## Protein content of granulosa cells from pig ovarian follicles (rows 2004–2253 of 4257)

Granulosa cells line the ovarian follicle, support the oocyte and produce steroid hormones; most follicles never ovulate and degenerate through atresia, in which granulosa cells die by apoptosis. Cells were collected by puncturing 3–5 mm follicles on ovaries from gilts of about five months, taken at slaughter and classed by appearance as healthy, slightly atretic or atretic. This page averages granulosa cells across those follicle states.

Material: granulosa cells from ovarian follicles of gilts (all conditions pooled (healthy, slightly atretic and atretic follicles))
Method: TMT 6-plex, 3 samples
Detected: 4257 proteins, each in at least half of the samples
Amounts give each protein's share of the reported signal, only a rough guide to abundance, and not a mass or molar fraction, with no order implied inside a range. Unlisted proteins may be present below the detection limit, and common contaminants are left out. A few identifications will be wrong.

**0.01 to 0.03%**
Gene name,Description
ACOT13,Uncharacterized protein
ACSBG1,Uncharacterized protein
ADO,2-aminoethanethiol (Cysteamine) dioxygenase
AGPAT2,1-acyl-sn-glycerol-3-phosphate acyltransferase
AGPAT5,1-acylglycerol-3-phosphate O-acyltransferase 5
AIMP2,Uncharacterized protein
AKAP8,Uncharacterized protein
AKR7A2,Uncharacterized protein
ANKFY1,Uncharacterized protein
APEH,Acylamino-acid-releasing enzyme
APP,Amyloid-beta precursor protein
ARMC6,Uncharacterized protein
ARSD,Uncharacterized protein
ASH2L,Uncharacterized protein
ATE1,Arginyl-tRNA--protein transferase 1
ATL2,Uncharacterized protein
ATP6V0D1,Uncharacterized protein
BAZ2B,Uncharacterized protein
BNIP1,Uncharacterized protein
BPNT1,Uncharacterized protein
BPNT2,"Golgi-resident adenosine 3',5'-bisphosphate 3'-phosphatase"
BUD31,Uncharacterized protein
CAMSAP1,Uncharacterized protein
CCS,Copper chaperone for superoxide dismutase
CELF1,Uncharacterized protein
CEP290,Uncharacterized protein
CES3,Carboxylic ester hydrolase
CLYBL,Uncharacterized protein
CMAS,Uncharacterized protein
COIL,Uncharacterized protein
COL12A1,Collagen alpha-1(XII) chain
COL4A2,Uncharacterized protein
COMT,Catechol O-methyltransferase
COQ5,"2-methoxy-6-polyprenyl-1,4-benzoquinol methylase, mitochondrial"
CPSF3,Uncharacterized protein
CSNK2A1,Uncharacterized protein
CTSC,Uncharacterized protein
CUL7,Uncharacterized protein
DCAF1,Uncharacterized protein
DDI2,Uncharacterized protein
DMAP1,Uncharacterized protein
DNAJB2,Uncharacterized protein
DNMT1,DNA (cytosine-5)-methyltransferase
DPM1,Dolichol-phosphate mannosyltransferase subunit 1
DR1,Uncharacterized protein
EHD1,Uncharacterized protein
EIF3J,Eukaryotic translation initiation factor 3 subunit J
ELMOD2,Uncharacterized protein
ENY2,Transcription and mRNA export factor ENY2
EPB41L3,Uncharacterized protein
EXD2,Uncharacterized protein
EXOC2,Uncharacterized protein
F1S433,Uncharacterized protein
FADD,FAS-associated death domain protein
FBXL20,Uncharacterized protein
FIS1,Uncharacterized protein
FKBP15,Uncharacterized protein
FKBP1A,FKBP1A-like
FLVCR2,Uncharacterized protein
FUNDC1,Uncharacterized protein
GADD45GIP1,Uncharacterized protein
GALM,Galactose mutarotase
GAR1,Uncharacterized protein
GGA2,Uncharacterized protein
GLO1,Lactoylglutathione lyase
GOSR1,Golgi SNAP receptor complex member 1
GOT1,"Aspartate aminotransferase, cytoplasmic"
GSK3A,Uncharacterized protein
HOOK3,Hook microtubule tethering protein 3
HSD17B11,Uncharacterized protein
HSD17B12,Uncharacterized protein
I3L643,N-acetylglucosamine-6-sulfatase
I3LKJ3,Uncharacterized protein
I3LKR8,Uncharacterized protein
I3LKW6,Uncharacterized protein
I3LNP5,Uncharacterized protein
I3LNY1,Uncharacterized protein
I3LRG2,Peroxisomal biogenesis factor 19
IDE,Uncharacterized protein
KAT7,Histone acetyltransferase
KIFC1,Kinesin-like protein
LARP7,Uncharacterized protein
LOC100153701,Uncharacterized protein
LOC100515532,Uncharacterized protein
LOC100516480,Uncharacterized protein
LOC100524873,Cytochrome b-c1 complex subunit 6
LOC100738234,EH domain containing 4
LOC102160244,WD repeat-containing protein 37
MAP1B,Uncharacterized protein
ME2,Malic enzyme
MGMT,Uncharacterized protein
MORF4L1,Uncharacterized protein
MPP1,Uncharacterized protein
MRPL53,Uncharacterized protein
MRPS36,Uncharacterized protein
MSH3,Uncharacterized protein
MT1E/MT2A,Metallothionein-1E
MUM1L1,PWWP domain containing 3B
NAA35,Uncharacterized protein
NAA40,Uncharacterized protein
NBAS,NBAS subunit of NRZ tethering complex
NCOR1,Uncharacterized protein
NDUFA13,Uncharacterized protein
NDUFC2,NADH dehydrogenase [ubiquinone] 1 subunit C2
NIFK,Uncharacterized protein
NIT1,Uncharacterized protein
NLRX1,Uncharacterized protein
NPG2/NPG5/NPG4/…,Protegrin-2
NR2C2,Uncharacterized protein
NUDT9,Uncharacterized protein
NUP50,Uncharacterized protein
ODF2,Uncharacterized protein
OSGEP,Uncharacterized protein
OSTF1,Osteoclast-stimulating factor 1
PABPC4,Polyadenylate-binding protein
PCDH7,Uncharacterized protein
PDE6D,Uncharacterized protein
PELO,Protein pelota homolog
PGP,Uncharacterized protein
PGRMC2,Progesterone receptor membrane component 2
PIN1,Peptidyl-prolyl cis-trans isomerase
PLGRKT,Uncharacterized protein
PNPLA6,Uncharacterized protein
PREB,Uncharacterized protein
PRPF38B,Uncharacterized protein
PRPSAP1,Uncharacterized protein
prr2,Poliovirus receptor related 2
PRRC2A,Uncharacterized protein
PSMD10,Uncharacterized protein
PTER,Uncharacterized protein
PTPN2,Tyrosine-protein phosphatase non-receptor type
RALA,Uncharacterized protein
RAP1A,Uncharacterized protein
RBMS1,Uncharacterized protein
RCC1,Uncharacterized protein
REPS2,Uncharacterized protein
RMND1,Uncharacterized protein
RND3,Rho-related GTP-binding protein RhoE
RNMT,mRNA cap guanine-N(7) methyltransferase
RPA2,Uncharacterized protein
RPL18,Large ribosomal subunit protein eL18
RPS25,Uncharacterized protein
RPS28,Small ribosomal subunit protein eS28
SDR39U1,Uncharacterized protein
SEC23B,Uncharacterized protein
SELENBP1,Uncharacterized protein
SESTD1,Uncharacterized protein
SFXN3,Uncharacterized protein
SKIV2L,Superkiller complex protein 2
SLC25A22,Uncharacterized protein
SMNDC1,Uncharacterized protein
SQSTM1,Uncharacterized protein
SRGAP1,Uncharacterized protein
TBC1D15,Uncharacterized protein
TDRD3,Uncharacterized protein
THOC6,Uncharacterized protein
THUMPD2,Uncharacterized protein
TMEM109,Uncharacterized protein
TMEM231,Transmembrane protein 231
TMEM259,Uncharacterized protein
TMEM33,Uncharacterized protein
TMTC4,Uncharacterized protein
TNS3,Uncharacterized protein
TOR1AIP2,Uncharacterized protein
TRIOBP,TRIO and F-actin binding protein
TUBB6,Tubulin beta chain
UBA5,Uncharacterized protein
USE1,Uncharacterized protein
USP3,Ubiquitin carboxyl-terminal hydrolase 3
XPC,Uncharacterized protein
ZC3H14,Uncharacterized protein
ZNF24,Uncharacterized protein

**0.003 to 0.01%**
Gene,Protein name
ABHD10,Uncharacterized protein
ABHD6,Uncharacterized protein
ABR,Uncharacterized protein
ALG9,Mannosyltransferase
AMY2,Pancreatic alpha-amylase
ARID1A,AT-rich interaction domain 1A
ATP5L,Uncharacterized protein
BOP1,Ribosome biogenesis protein BOP1
BRD2,Bromodomain containing 2
C11orf58,Uncharacterized protein
CCDC58,Protein MIX23
CDK13,Uncharacterized protein
CTPS1,CTP synthase
DAG1,Dystroglycan 1
DAXX,Uncharacterized protein
DHX30,Uncharacterized protein
DNAJC17,Uncharacterized protein
F1SRZ7,Uncharacterized protein
GBA2,Non-lysosomal glucosylceramidase
GMDS,Uncharacterized protein
GNL3L,Uncharacterized protein
GOLGA3,Uncharacterized protein
HEATR1,Uncharacterized protein
HGH1,Uncharacterized protein
HIRIP3,Uncharacterized protein
I3LAB8,Uncharacterized protein
I3LCJ4,Uncharacterized protein
I3LN06,Uncharacterized protein
ISOC1,Uncharacterized protein
LOC100518224,methylcrotonoyl-CoA carboxylase
LOC100525516,Catenin alpha-2
LOC100737805,Sad1 and UNC84 domain containing 1
LOC100739334,Uncharacterized protein
METTL3,Uncharacterized protein
MFGE8,Lactadherin
MRPS18B,Small ribosomal subunit protein mS40
MYCBP,Uncharacterized protein
MYO18A,Myosin XVIIIA
NDUFB10,Uncharacterized protein
NF1,Uncharacterized protein
NMT1,Glycylpeptide N-tetradecanoyltransferase
NOVA1,Uncharacterized protein
NPEPL1,Aminopeptidase-like 1
NUB1,Uncharacterized protein
NUFIP2,Uncharacterized protein
PAFAH1B2,Uncharacterized protein
PALM2,PALM2-AKAP2 fusion
PBX2,Pre-B-cell leukemia transcription factor 2
PDE12,Uncharacterized protein
PIGK,GPI-anchor transamidase
PPP4R2,Uncharacterized protein
PRAF2,PRA1 family protein
PYM1,Uncharacterized protein
RAB27B,Uncharacterized protein
RAVER1,Uncharacterized protein
RBM8A,RNA-binding protein 8A
RPL29,Large ribosomal subunit protein eL29
RRP9,Uncharacterized protein
SCARA3,Uncharacterized protein
SLC30A1,Uncharacterized protein
SLC38A10,Uncharacterized protein
SMAD5,Mothers against decapentaplegic homolog
SRPK1,SFRS protein kinase 1
SSH3,Uncharacterized protein
SSR1,Uncharacterized protein
ST3GAL1,"CMP-N-acetylneuraminate-beta-galactosamide-alpha-2,3-sialyltransferase 1"
STX2,Uncharacterized protein
TLK2,Uncharacterized protein
USF1,Uncharacterized protein
USP24,Uncharacterized protein
UTP18,Uncharacterized protein
UTP20,Uncharacterized protein
VPS51,Uncharacterized protein
WAC,Uncharacterized protein
XAB2,Uncharacterized protein
YBX3,Uncharacterized protein
ZEB2,Uncharacterized protein
ZP2,Zona pellucida sperm-binding protein 2